**Daphnia magna APZ42_021636, Membrane glycoprotein lig-1**

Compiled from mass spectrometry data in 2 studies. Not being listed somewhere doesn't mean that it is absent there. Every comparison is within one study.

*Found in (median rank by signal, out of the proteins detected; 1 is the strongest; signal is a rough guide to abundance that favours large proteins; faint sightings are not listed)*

gut | #180 of 5000 (1 study)
whole body | #320 of 4400 (1 study)
whole organism | #610 of 2300 (1 study)